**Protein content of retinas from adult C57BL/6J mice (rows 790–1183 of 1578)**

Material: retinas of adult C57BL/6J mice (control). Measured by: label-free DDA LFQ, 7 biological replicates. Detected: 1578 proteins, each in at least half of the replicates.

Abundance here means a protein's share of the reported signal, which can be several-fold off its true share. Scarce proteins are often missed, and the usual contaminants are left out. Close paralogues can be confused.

| Rank | Symbol | Description | Amount (ppm) |
| --- | --- | --- | --- |
| 790 | Actn4 | Alpha-actinin-4 | 50 |
| 791 | Adsl | Adenylosuccinate lyase | 50 |
| 792 | Serpina3c/Serpina3n/Serpina3m/… | Serine protease inhibitor A3C | 50 |
| 793 | Atp1a2 | Sodium/potassium-transporting ATPase subunit alpha-2 | 50 |
| 794 | Cops3 | COP9 signalosome complex subunit 3 | 50 |
| 795 | Srrm1 | Serine/arginine repetitive matrix protein 1 | 50 |
| 796 | Psat1 | Phosphoserine aminotransferase | 50 |
| 797 | Naca | Nascent polypeptide-associated complex subunit alpha | 50 |
| 798 | Ndufv3 | NADH:ubiquinone oxidoreductase core subunit V3 | 50 |
| 799 | Chmp4b | Charged multivesicular body protein 4b | 50 |
| 800 | Eif3i | Eukaryotic translation initiation factor 3 subunit I | 50 |
| 801 | Sacm1l | Phosphatidylinositol-3-phosphatase SAC1 | 50 |
| 802 | Lgals1 | Galectin-1 | 49 |
| 803 | Hdgfl2 | Hepatoma-derived growth factor-related protein 2 | 49 |
| 804 | Apeh | Acylamino-acid-releasing enzyme | 49 |
| 805 | Rpl5 | Large ribosomal subunit protein uL18 | 49 |
| 806 | Add2 | Beta-adducin | 49 |
| 807 | Tpd52 | Tumor protein D52 | 49 |
| 808 | Ubqln1 | Ubiquilin-1 | 49 |
| 809 | Mpst | 3-mercaptopyruvate sulfurtransferase | 49 |
| 810 | Rpl19 | Large ribosomal subunit protein eL19 | 49 |
| 811 | Nfasc | Neurofascin | 49 |
| 812 | Eftud2 | 116 kDa U5 small nuclear ribonucleoprotein component | 49 |
| 813 | Hnrnph1 | Heterogeneous nuclear ribonucleoprotein H | 49 |
| 814 | Etfdh | Electron transfer flavoprotein-ubiquinone oxidoreductase, mitochondrial | 48 |
| 815 | Agpat3 | 1-acyl-sn-glycerol-3-phosphate acyltransferase gamma | 48 |
| 816 | Marchf5 | E3 ubiquitin-protein ligase MARCHF5 | 48 |
| 817 | Nefm | Neurofilament medium polypeptide | 48 |
| 818 | Psma2 | Proteasome subunit alpha type-2 | 48 |
| 819 | Ddb1 | DNA damage-binding protein 1 | 48 |
| 820 | Map1a | Microtubule-associated protein 1A | 48 |
| 821 | Ak4 | Adenylate kinase 4, mitochondrial | 47 |
| 822 | Hnrnpd | Heterogeneous nuclear ribonucleoprotein D0 | 47 |
| 823 | Ckm | Creatine kinase M-type | 47 |
| 824 | Nectin1 | Nectin-1 | 47 |
| 825 | Septin11 | Septin-11 | 47 |
| 826 | Polr2c | DNA-directed RNA polymerase II subunit RPB3 | 47 |
| 827 | Rpn1 | Dolichyl-diphosphooligosaccharide--protein glycosyltransferase subunit 1 | 47 |
| 828 | Spag7 | Sperm-associated antigen 7 | 47 |
| 829 | Gng7 | Guanine nucleotide-binding protein G(I)/G(S)/G(O) subunit gamma-7 | 46 |
| 830 | Tomm70 | Mitochondrial import receptor subunit TOM70 | 46 |
| 831 | Prpf8 | Pre-mRNA-processing-splicing factor 8 | 46 |
| 832 | Kdm1a | Lysine-specific histone demethylase 1A | 46 |
| 833 | Tollip | Toll-interacting protein | 46 |
| 834 | Dr1 | Protein Dr1 | 46 |
| 835 | Vapb | Vesicle-associated membrane protein-associated protein B | 46 |
| 836 | Lsm5 | U6 snRNA-associated Sm-like protein LSm5 | 45 |
| 837 | Myh9 | Myosin-9 | 45 |
| 838 | Ndufb10 | NADH dehydrogenase [ubiquinone] 1 beta subcomplex subunit 10 | 45 |
| 839 | Shmt2 | Serine hydroxymethyltransferase, mitochondrial | 45 |
| 840 | Supt5h | Transcription elongation factor SPT5 | 45 |
| 841 | Aldh9a1 | 4-trimethylaminobutyraldehyde dehydrogenase | 44 |
| 842 | Dbnl | Drebrin-like protein | 44 |
| 843 | Gbe1 | 1,4-alpha-glucan-branching enzyme | 44 |
| 844 | H2bc7/H2bc1 | Histone H2B type 1-F/J/L | 44 |
| 845 | Aak1 | AP2-associated protein kinase 1 | 44 |
| 846 | Gmps | GMP synthase [glutamine-hydrolyzing] | 44 |
| 847 | Aimp1 | Aminoacyl tRNA synthase complex-interacting multifunctional protein 1 | 44 |
| 848 | Eloc | Elongin-C | 43 |
| 849 | Ddx1 | ATP-dependent RNA helicase DDX1 | 43 |
| 850 | Inpp1 | Inositol polyphosphate 1-phosphatase | 43 |
| 851 | Nid1 | Nidogen-1 | 43 |
| 852 | Sec61b | Protein transport protein Sec61 subunit beta | 42 |
| 853 | Cntn1 | Contactin-1 | 42 |
| 854 | Snw1 | SNW domain-containing protein 1 | 42 |
| 855 | Coa6 | Cytochrome c oxidase assembly factor 6 homolog | 42 |
| 856 | Syn2 | Synapsin-2 | 42 |
| 857 | Ncln | BOS complex subunit NCLN | 42 |
| 858 | Cacna2d1 | Voltage-dependent calcium channel subunit alpha-2/delta-1 | 42 |
| 859 | Ttn | Titin | 42 |
| 860 | Ptprz1 | Receptor-type tyrosine-protein phosphatase zeta | 42 |
| 861 | Ca14 | Carbonic anhydrase 14 | 42 |
| 862 | Ivd | Isovaleryl-CoA dehydrogenase, mitochondrial | 42 |
| 863 | Upf1 | Regulator of nonsense transcripts 1 | 42 |
| 864 | Adk | Adenosine kinase | 41 |
| 865 | Ndufa9 | NADH dehydrogenase [ubiquinone] 1 alpha subcomplex subunit 9, mitochondrial | 41 |
| 866 | Rack1 | Small ribosomal subunit protein RACK1 | 41 |
| 867 | Hibch | 3-hydroxyisobutyryl-CoA hydrolase, mitochondrial | 41 |
| 868 | Safb | Scaffold attachment factor B1 | 41 |
| 869 | Tulp1 | Tubby-related protein 1 | 41 |
| 870 | Oxr1 | Oxidation resistance protein 1 | 41 |
| 871 | Cops5 | COP9 signalosome complex subunit 5 | 40 |
| 872 | Rps17 | Small ribosomal subunit protein eS17 | 40 |
| 873 | Rps9 | Small ribosomal subunit protein uS4 | 40 |
| 874 | Gsk3b | Glycogen synthase kinase-3 beta | 40 |
| 875 | Uba2 | SUMO-activating enzyme subunit 2 | 40 |
| 876 | Timm13 | Mitochondrial import inner membrane translocase subunit Tim13 | 39 |
| 877 | Sod2 | Superoxide dismutase [Mn], mitochondrial | 39 |
| 878 | Vta1 | Vacuolar protein sorting-associated protein VTA1 homolog | 39 |
| 879 | Psma7/Psma8 | Proteasome subunit alpha type-7 | 39 |
| 880 | Myh10 | Myosin-10 | 39 |
| 881 | Nucb1 | Nucleobindin-1 | 39 |
| 882 | Htatsf1 | 17S U2 SnRNP complex component HTATSF1 | 39 |
| 883 | Psap | Prosaposin | 39 |
| 884 | Plec | Plectin | 39 |
| 885 | Gnaq | Guanine nucleotide-binding protein G(q) subunit alpha | 39 |
| 886 | Rbp1 | Retinol-binding protein 1 | 39 |
| 887 | Mecr | Enoyl-[acyl-carrier-protein] reductase, mitochondrial | 39 |
| 888 | Eif2b5 | Translation initiation factor eIF2B subunit epsilon | 38 |
| 889 | Snx1 | Sorting nexin-1 | 38 |
| 890 | Znf385a | Zinc finger protein 385A | 38 |
| 891 | Iglon5 | IgLON family member 5 | 38 |
| 892 | Cmas | N-acylneuraminate cytidylyltransferase | 38 |
| 893 | Klc1 | Kinesin light chain 1 | 38 |
| 894 | Phpt1 | 14 kDa phosphohistidine phosphatase | 37 |
| 895 | Nebl | LIM zinc-binding domain-containing Nebulette | 37 |
| 896 | Snrpf | Small nuclear ribonucleoprotein F | 37 |
| 897 | Col18a1 | Collagen alpha-1(XVIII) chain | 37 |
| 898 | Ahsg | Alpha-2-HS-glycoprotein | 37 |
| 899 | Src | Proto-oncogene tyrosine-protein kinase Src | 37 |
| 900 | Nt5c | 5'(3')-deoxyribonucleotidase, cytosolic type | 37 |
| 901 | Pdcd6ip | Programmed cell death 6-interacting protein | 36 |
| 902 | Atp2a1 | Sarcoplasmic/endoplasmic reticulum calcium ATPase 1 | 36 |
| 903 | Pafah1b2 | Platelet-activating factor acetylhydrolase IB subunit alpha2 | 36 |
| 904 | Auh | Methylglutaconyl-CoA hydratase, mitochondrial | 36 |
| 905 | Cyrib | CYFIP-related Rac1 interactor B | 36 |
| 906 | Csde1 | Cold shock domain-containing protein E1 | 36 |
| 907 | Snrnp200 | U5 small nuclear ribonucleoprotein 200 kDa helicase | 36 |
| 908 | Tpd52l2 | Tumor protein D54 | 36 |
| 909 | Acsl6 | Long-chain-fatty-acid--CoA ligase 6 | 36 |
| 910 | Decr1 | 2,4-dienoyl-CoA reductase [(3E)-enoyl-CoA-producing], mitochondrial | 36 |
| 911 | Wars1 | Tryptophan--tRNA ligase, cytoplasmic | 36 |
| 912 | Uso1 | General vesicular transport factor p115 | 36 |
| 913 | Ap3m2 | AP-3 complex subunit mu-2 | 35 |
| 914 | Acad8 | Isobutyryl-CoA dehydrogenase, mitochondrial | 35 |
| 915 | Prepl | Prolyl endopeptidase-like | 35 |
| 916 | Ago2 | Protein argonaute-2 | 35 |
| 917 | Gtpbp1 | GTP-binding protein 1 | 35 |
| 918 | As3mt | Arsenite methyltransferase | 35 |
| 919 | Aldh6a1 | Methylmalonate-semialdehyde/malonate-semialdehyde dehydrogenase [acylating], mitochondrial | 35 |
| 920 | Cops8 | COP9 signalosome complex subunit 8 | 35 |
| 921 | Rps5 | Small ribosomal subunit protein uS7 | 35 |
| 922 | Pcbp4 | Poly(rC)-binding protein 4 | 34 |
| 923 | Ipo5 | Importin-5 | 34 |
| 924 | Ampd2 | AMP deaminase 2 | 34 |
| 925 | Scg2 | Secretogranin-2 | 34 |
| 926 | Ndufv2 | NADH dehydrogenase [ubiquinone] flavoprotein 2, mitochondrial | 34 |
| 927 | Trmt112 | Multifunctional methyltransferase subunit TRM112-like protein | 34 |
| 928 | Cplx2 | Complexin-2 | 34 |
| 929 | Acad9 | Complex I assembly factor ACAD9, mitochondrial | 33 |
| 930 | Actr10 | Actin-related protein 10 | 33 |
| 931 | Pmm1 | Phosphomannomutase 1 | 33 |
| 932 | Appl1 | DCC-interacting protein 13-alpha | 33 |
| 933 | Ncoa5 | Nuclear receptor coactivator 5 | 33 |
| 934 | Aqp1 | Aquaporin-1 | 33 |
| 935 | Fahd2a | Oxaloacetate tautomerase Fahd2a, mitochondrial | 33 |
| 936 | Echs1 | Enoyl-CoA hydratase, mitochondrial | 33 |
| 937 | Gart | Trifunctional purine biosynthetic protein adenosine-3 | 33 |
| 938 | Pfdn1 | Prefoldin subunit 1 | 33 |
| 939 | Hnrnpab | Heterogeneous nuclear ribonucleoprotein A/B | 33 |
| 940 | Iqsec3 | IQ motif and SEC7 domain-containing protein 3 | 33 |
| 941 | Gng13 | Guanine nucleotide-binding protein G(I)/G(S)/G(O) subunit gamma-13 | 33 |
| 942 | Ndufa6 | NADH dehydrogenase [ubiquinone] 1 alpha subcomplex subunit 6 | 33 |
| 943 | Adprh | ADP-ribosylhydrolase ARH1 | 32 |
| 944 | Snrpd1 | Small nuclear ribonucleoprotein Sm D1 | 32 |
| 945 | Yars1 | Tyrosine--tRNA ligase, cytoplasmic | 32 |
| 946 | Mpp4 | MAGUK p55 subfamily member 4 | 32 |
| 947 | Psmd11 | 26S proteasome non-ATPase regulatory subunit 11 | 32 |
| 948 | Lgalsl | Galectin-related protein | 32 |
| 949 | Abca8a/Abca9 | ABC-type organic anion transporter ABCA8A | 32 |
| 950 | Xpnpep1 | Xaa-Pro aminopeptidase 1 | 32 |
| 951 | Rbmxl1/Rbmx | RNA binding motif protein, X-linked-like-1 | 32 |
| 952 | Cend1 | Cell cycle exit and neuronal differentiation protein 1 | 31 |
| 953 | Cryz | Quinone oxidoreductase | 31 |
| 954 | Ark2n | Protein ARK2N | 31 |
| 955 | Calb2 | Calretinin | 31 |
| 956 | Dync1li1 | Cytoplasmic dynein 1 light intermediate chain 1 | 31 |
| 957 | Nudt21 | Cleavage and polyadenylation specificity factor subunit 5 | 31 |
| 958 | Stam | Signal transducing adapter molecule 1 | 31 |
| 959 | Rab1b | Ras-related protein Rab-1B | 31 |
| 960 | Atp2b3 | Calcium-transporting ATPase | 31 |
| 961 | Mlf2 | Myeloid leukemia factor 2 | 31 |
| 962 | Acyp1 | Acylphosphatase-1 | 31 |
| 963 | Prkacb/Prkaca | cAMP-dependent protein kinase catalytic subunit beta | 31 |
| 964 | Slc24a1 | Sodium/potassium/calcium exchanger 1 | 31 |
| 965 | Pa2g4 | Proliferation-associated protein 2G4 | 31 |
| 966 | Psmd5 | 26S proteasome non-ATPase regulatory subunit 5 | 30 |
| 967 | FAM120A | Constitutive coactivator of PPAR-gamma-like protein 1 | 30 |
| 968 | Pspc1 | Paraspeckle component 1 | 30 |
| 969 | Rabep1 | Rab GTPase-binding effector protein 1 | 30 |
| 970 | Optn | Optineurin | 30 |
| 971 | Mapre2 | Microtubule-associated protein RP/EB family member 2 | 30 |
| 972 | Naxe | NAD(P)H-hydrate epimerase | 30 |
| 973 | Tln2 | Talin-2 | 30 |
| 974 | Copg1 | Coatomer subunit gamma-1 | 30 |
| 975 | Arpc3 | Actin-related protein 2/3 complex subunit 3 | 30 |
| 976 | Casz1 | Zinc finger protein castor homolog 1 | 30 |
| 977 | Gnb5 | Guanine nucleotide-binding protein subunit beta-5 | 30 |
| 978 | Acadl | Long-chain specific acyl-CoA dehydrogenase, mitochondrial | 30 |
| 979 | Sf3b3 | Splicing factor 3B subunit 3 | 30 |
| 980 | Ndufa1 | NADH dehydrogenase [ubiquinone] 1 alpha subcomplex subunit 1 | 30 |
| 981 | Hspa12a | Heat shock 70 kDa protein 12A | 29 |
| 982 | Raly | RNA-binding protein Raly | 29 |
| 983 | Fdps | Farnesyl pyrophosphate synthase | 29 |
| 984 | Pabpn1 | Polyadenylate-binding protein 2 | 29 |
| 985 | Dmxl2 | DmX-like protein 2 | 29 |
| 986 | Akr1e2 | 1,5-anhydro-D-fructose reductase | 29 |
| 987 | Csnk2a1 | Casein kinase II subunit alpha | 29 |
| 988 | Clic6 | Chloride intracellular channel protein 6 | 29 |
| 989 | Snrpg | Small nuclear ribonucleoprotein G | 29 |
| 990 | Hdgfl3 | Hepatoma-derived growth factor-related protein 3 | 29 |
| 991 | Ckmt2 | Creatine kinase S-type, mitochondrial | 29 |
| 992 | Ppp3cb | Serine/threonine-protein phosphatase 2B catalytic subunit beta isoform | 29 |
| 993 | Dctn6 | Dynactin subunit 6 | 29 |
| 994 | Sf3a1 | Splicing factor 3A subunit 1 | 28 |
| 995 | Nrf1 | Nuclear respiratory factor 1 | 28 |
| 996 | Hars1 | Histidine--tRNA ligase, cytoplasmic | 28 |
| 997 | Erp29 | Endoplasmic reticulum resident protein 29 | 28 |
| 998 | Pls3/Lcp1 | Plastin-3 | 28 |
| 999 | Clic1 | Chloride intracellular channel protein 1 | 28 |
| 1000 | L2hgdh | L-2-hydroxyglutarate dehydrogenase, mitochondrial | 28 |
| 1001 | Rpl21 | Large ribosomal subunit protein eL21 | 28 |
| 1002 | Npl | N-acetylneuraminate lyase | 28 |
| 1003 | Tnpo1 | Transportin-1 | 28 |
| 1004 | Grn | Progranulin | 28 |
| 1005 | Suclg1 | Succinate--CoA ligase [ADP/GDP-forming] subunit alpha, mitochondrial | 28 |
| 1006 | Cuta | Protein CutA | 28 |
| 1007 | Lrrc59 | Leucine-rich repeat-containing protein 59 | 28 |
| 1008 | Xpo1 | Exportin-1 | 28 |
| 1009 | Vars1 | Valine--tRNA ligase | 27 |
| 1010 | Pgm3 | Phosphoacetylglucosamine mutase | 27 |
| 1011 | Aifm1 | Apoptosis-inducing factor 1, mitochondrial | 27 |
| 1012 | Sap18b | Histone deacetylase complex subunit SAP18 | 27 |
| 1013 | Zranb2 | Zinc finger Ran-binding domain-containing protein 2 | 27 |
| 1014 | Des | Desmin | 27 |
| 1015 | Glmn | Glomulin | 27 |
| 1016 | Slc1a3 | Excitatory amino acid transporter 1 | 27 |
| 1017 | Atp5mg | ATP synthase F(0) complex subunit g, mitochondrial | 27 |
| 1018 | Qars1 | Glutamine--tRNA ligase | 27 |
| 1019 | Pfkm | ATP-dependent 6-phosphofructokinase, muscle type | 27 |
| 1020 | Psmd2 | 26S proteasome non-ATPase regulatory subunit 2 | 27 |
| 1021 | Ppil1 | Peptidyl-prolyl cis-trans isomerase-like 1 | 27 |
| 1022 | Edf1 | Endothelial differentiation-related factor 1 | 26 |
| 1023 | Pnn | Pinin | 26 |
| 1024 | Ephx2 | Bifunctional epoxide hydrolase 2 | 26 |
| 1025 | Wdr77 | Methylosome protein WDR77 | 26 |
| 1026 | Acot13 | Acyl-coenzyme A thioesterase 13 | 26 |
| 1027 | Cnpy2 | Protein canopy homolog 2 | 26 |
| 1028 | Mlec | Malectin | 26 |
| 1029 | Pde6c | Cone cGMP-specific 3',5'-cyclic phosphodiesterase subunit alpha' | 26 |
| 1030 | Hadhb | Trifunctional enzyme subunit beta, mitochondrial | 26 |
| 1031 | Cdv3 | Protein CDV3 | 26 |
| 1032 | Ppm1g | Protein phosphatase 1G | 26 |
| 1033 | Psmc5 | 26S proteasome regulatory subunit 8 | 25 |
| 1034 | Ndufs2 | NADH dehydrogenase [ubiquinone] iron-sulfur protein 2, mitochondrial | 25 |
| 1035 | Mta2 | Metastasis-associated protein MTA2 | 25 |
| 1036 | Thumpd1 | THUMP domain-containing protein 1 | 25 |
| 1037 | Calr | Calreticulin | 25 |
| 1038 | Hspb6 | Heat shock protein beta-6 | 25 |
| 1039 | Ptpa | Serine/threonine-protein phosphatase 2A activator | 25 |
| 1040 | Snd1 | Staphylococcal nuclease domain-containing protein 1 | 25 |
| 1041 | Cmpk2 | UMP-CMP kinase 2, mitochondrial | 25 |
| 1042 | Rbm39 | RNA-binding protein 39 | 25 |
| 1043 | Gsto1 | Glutathione S-transferase omega-1 | 25 |
| 1044 | Lamtor1 | Ragulator complex protein LAMTOR1 | 25 |
| 1045 | Hsd17b10 | 3-hydroxyacyl-CoA dehydrogenase type-2 | 25 |
| 1046 | Actr2 | Actin-related protein 2 | 24 |
| 1047 | Bfsp2 | Phakinin | 24 |
| 1048 | Rpl23 | Large ribosomal subunit protein uL14 | 24 |
| 1049 | Rab21 | Ras-related protein Rab-21 | 24 |
| 1050 | Ap2a1 | AP-2 complex subunit alpha-1 | 24 |
| 1051 | Sgta | Small glutamine-rich tetratricopeptide repeat-containing protein alpha | 24 |
| 1052 | Ogdhl | 2-oxoglutarate dehydrogenase-like, mitochondrial | 24 |
| 1053 | Cycs | Cytochrome c, somatic | 24 |
| 1054 | Coro1b | Coronin-1B | 24 |
| 1055 | Kpna2 | Importin subunit alpha-1 | 24 |
| 1056 | Gde1 | Glycerophosphodiester phosphodiesterase 1 | 24 |
| 1057 | Sars1 | Serine--tRNA ligase, cytoplasmic | 24 |
| 1058 | Cox7a2 | Cytochrome c oxidase subunit 7A2, mitochondrial | 24 |
| 1059 | Ccdc177 | Coiled-coil domain-containing protein 177 | 24 |
| 1060 | Chchd2 | Coiled-coil-helix-coiled-coil-helix domain-containing protein 2 | 24 |
| 1061 | Msra | Mitochondrial peptide methionine sulfoxide reductase | 24 |
| 1062 | Dynll2 | Dynein light chain 2, cytoplasmic | 23 |
| 1063 | Syncrip | Heterogeneous nuclear ribonucleoprotein Q | 23 |
| 1064 | Rab2a | Ras-related protein Rab-2A | 23 |
| 1065 | Kdm3b | Lysine-specific demethylase 3B | 23 |
| 1066 | Smap | Small acidic protein | 23 |
| 1067 | Picalm | Phosphatidylinositol-binding clathrin assembly protein | 23 |
| 1068 | Gsr | Glutathione reductase, mitochondrial | 23 |
| 1069 | Eprs1 | Bifunctional glutamate/proline--tRNA ligase | 23 |
| 1070 | Txndc17 | Thioredoxin domain-containing protein 17 | 23 |
| 1071 | Ncam2 | Neural cell adhesion molecule 2 | 23 |
| 1072 | Plxnb2 | Plexin-B2 | 23 |
| 1073 | Higd1a | HIG1 domain family member 1A, mitochondrial | 23 |
| 1074 | Lamb2 | Laminin subunit beta-2 | 23 |
| 1075 | Cacna2d2 | Voltage-dependent calcium channel subunit alpha-2/delta-2 | 23 |
| 1076 | Prdx3 | Thioredoxin-dependent peroxide reductase, mitochondrial | 23 |
| 1077 | Dysf | Dysferlin | 23 |
| 1078 | Btbd8 | BTB/POZ domain-containing protein 8 | 23 |
| 1079 | Eif3d | Eukaryotic translation initiation factor 3 subunit D | 23 |
| 1080 | Eif5a/Eif5a2 | Eukaryotic translation initiation factor 5A-1 | 23 |
| 1081 | Cpt2 | Carnitine O-palmitoyltransferase 2, mitochondrial | 23 |
| 1082 | Ring1 | E3 ubiquitin-protein ligase RING1 | 23 |
| 1083 | Sarm1 | NAD(+) hydrolase SARM1 | 22 |
| 1084 | Impdh2 | Inosine-5'-monophosphate dehydrogenase 2 | 22 |
| 1085 | Celf2 | CUGBP Elav-like family member 2 | 22 |
| 1086 | Pde6d | Retinal rod rhodopsin-sensitive cGMP 3',5'-cyclic phosphodiesterase subunit delta | 22 |
| 1087 | Nt5e | 5'-nucleotidase | 22 |
| 1088 | Sh3glb1 | Endophilin-B1 | 22 |
| 1089 | Pcmt1 | Protein-L-isoaspartate(D-aspartate) O-methyltransferase | 22 |
| 1090 | Rhot2 | Mitochondrial Rho GTPase 2 | 22 |
| 1091 | Epb41 | Protein 4.1 | 22 |
| 1092 | Rab5c | Ras-related protein Rab-5C | 22 |
| 1093 | Gns | N-acetylglucosamine-6-sulfatase | 22 |
| 1094 | Emd | Emerin | 22 |
| 1095 | Blvrb | Flavin reductase (NADPH) | 22 |
| 1096 | Rbbp7 | Histone-binding protein RBBP7 | 22 |
| 1097 | Snx2 | Sorting nexin-2 | 22 |
| 1098 | Nap1l1 | Nucleosome assembly protein 1-like 1 | 22 |
| 1099 | C2cd4a | C2 calcium-dependent domain containing 4A | 22 |
| 1100 | Rab5b | Ras-related protein Rab-5B | 22 |
| 1101 | Eif4g2 | Eukaryotic translation initiation factor 4 gamma 2 | 22 |
| 1102 | Stoml2 | Stomatin-like protein 2, mitochondrial | 21 |
| 1103 | Xrn2 | 5'-3' exoribonuclease 2 | 21 |
| 1104 | Eif4g3 | Eukaryotic translation initiation factor 4 gamma 3 | 21 |
| 1105 | Ctnnd2 | Catenin delta-2 | 21 |
| 1106 | Atxn2l | Ataxin-2-like protein | 21 |
| 1107 | Arr3 | Arrestin-C | 21 |
| 1108 | Septin6 | Septin-6 | 21 |
| 1109 | Cars1 | Cysteine--tRNA ligase, cytoplasmic | 21 |
| 1110 | Nlgn2/Nlgn1 | Neuroligin-2 | 21 |
| 1111 | Gyg1 | Glycogenin-1 | 21 |
| 1112 | Prkcb | Protein kinase C beta type | 21 |
| 1113 | Nudt5 | ADP-sugar pyrophosphatase | 21 |
| 1114 | Uggt1 | UDP-glucose:glycoprotein glucosyltransferase 1 | 21 |
| 1115 | Hmgcl | Hydroxymethylglutaryl-CoA lyase, mitochondrial | 21 |
| 1116 | Farp1 | FERM, ARHGEF and pleckstrin domain-containing protein 1 | 20 |
| 1117 | Fabp5 | Fatty acid-binding protein 5 | 20 |
| 1118 | Pitpnb | Phosphatidylinositol transfer protein beta isoform | 20 |
| 1119 | Cox4i2 | Cytochrome c oxidase subunit 4 isoform 2, mitochondrial | 20 |
| 1120 | Pcmtd2 | Protein-L-isoaspartate O-methyltransferase domain-containing protein 2 | 20 |
| 1121 | Apoa1 | Apolipoprotein A-I | 20 |
| 1122 | Pgrmc2 | Membrane-associated progesterone receptor component 2 | 20 |
| 1123 | Ncald | Neurocalcin-delta | 20 |
| 1124 | Marcks | Myristoylated alanine-rich C-kinase substrate | 20 |
| 1125 | Ppp1r12a | Protein phosphatase 1 regulatory subunit 12A | 20 |
| 1126 | Myo6 | Unconventional myosin-VI | 20 |
| 1127 | Ddx42 | ATP-dependent RNA helicase DDX42 | 20 |
| 1128 | Rnpep | Aminopeptidase B | 20 |
| 1129 | Acat2 | Acetyl-CoA acetyltransferase, cytosolic | 20 |
| 1130 | Mgll | Monoglyceride lipase | 20 |
| 1131 | Rnmt | mRNA cap guanine-N(7) methyltransferase | 20 |
| 1132 | Dnm1l | Dynamin-1-like protein | 19 |
| 1133 | Pold2 | DNA polymerase delta subunit 2 | 19 |
| 1134 | Acy1 | Aminoacylase-1 | 19 |
| 1135 | Sptbn2 | Spectrin beta chain | 19 |
| 1136 | Elavl3 | ELAV-like protein 3 | 19 |
| 1137 | Ndufb5 | NADH dehydrogenase [ubiquinone] 1 beta subcomplex subunit 5, mitochondrial | 19 |
| 1138 | Gnat2 | Guanine nucleotide-binding protein G(t) subunit alpha-2 | 19 |
| 1139 | Acsl1 | Long-chain-fatty-acid--CoA ligase 1 | 19 |
| 1140 | Sirpa | Tyrosine-protein phosphatase non-receptor type substrate 1 | 19 |
| 1141 | Strap | Serine-threonine kinase receptor-associated protein | 19 |
| 1142 | Clasp2 | CLIP-associating protein 2 | 19 |
| 1143 | Adnp | Activity-dependent neuroprotector homeobox protein | 19 |
| 1144 | Polr2e | DNA-directed RNA polymerases I, II, and III subunit RPABC1 | 19 |
| 1145 | Nudc | Nuclear migration protein nudC | 19 |
| 1146 | Grifin | Grifin | 19 |
| 1147 | Ndrg3 | Protein NDRG3 | 19 |
| 1148 | Xpo5 | Exportin-5 | 19 |
| 1149 | Cd47 | Leukocyte surface antigen CD47 | 19 |
| 1150 | Dctn5 | Dynactin subunit 5 | 19 |
| 1151 | Cbr2 | Carbonyl reductase [NADPH] 2 | 19 |
| 1152 | Sf3a2 | Splicing factor 3A subunit 2 | 19 |
| 1153 | Psme3 | Proteasome activator complex subunit 3 | 19 |
| 1154 | Klhl36 | Kelch-like protein 36 | 19 |
| 1155 | Sec31a | Protein transport protein Sec31A | 19 |
| 1156 | Rangap1 | Ran GTPase-activating protein 1 | 19 |
| 1157 | Cacybp | Calcyclin-binding protein | 18 |
| 1158 | Ppp2r5e | Serine/threonine-protein phosphatase 2A 56 kDa regulatory subunit epsilon isoform | 18 |
| 1159 | Pclo | Protein piccolo | 18 |
| 1160 | Smc1a | Structural maintenance of chromosomes protein 1A | 18 |
| 1161 | Qki | KH domain-containing RNA-binding protein QKI | 18 |
| 1162 | 2410004B18Rik | UPF0690 protein C1orf52 homolog | 18 |
| 1163 | Csrp1 | Cysteine and glycine-rich protein 1 | 18 |
| 1164 | Strn3 | Striatin-3 | 18 |
| 1165 | Gars1 | Glycine--tRNA ligase | 18 |
| 1166 | Ahnak | AHNAK nucleoprotein | 18 |
| 1167 | Sub1 | Activated RNA polymerase II transcriptional coactivator p15 | 18 |
| 1168 | Acaa1a/Acaa1b | 3-ketoacyl-CoA thiolase A, peroxisomal | 18 |
| 1169 | Serpinb6 | Serpin B6 | 18 |
| 1170 | Dnajc6 | Auxilin | 18 |
| 1171 | Ces1c | Carboxylesterase 1C | 18 |
| 1172 | Thrap3 | Thyroid hormone receptor-associated protein 3 | 18 |
| 1173 | Dlst | Dihydrolipoyllysine-residue succinyltransferase component of 2-oxoglutarate dehydrogenase complex, mitochondrial | 18 |
| 1174 | Kbtbd11 | Kelch repeat and BTB domain-containing protein 11 | 18 |
| 1175 | Cdh2 | Cadherin-2 | 18 |
| 1176 | Srrt | Serrate RNA effector molecule homolog | 17 |
| 1177 | Hp | Haptoglobin | 17 |
| 1178 | Gcsh | Glycine cleavage system H protein, mitochondrial | 17 |
| 1179 | Ppp1ca | Serine/threonine-protein phosphatase PP1-alpha catalytic subunit | 17 |
| 1180 | Rbbp9 | Serine hydrolase RBBP9 | 17 |
| 1181 | Wdr5 | WD repeat-containing protein 5 | 17 |
| 1182 | Hnrnpll | Heterogeneous nuclear ribonucleoprotein L-like | 17 |
| 1183 | Srp9 | Signal recognition particle 9 kDa protein | 17 |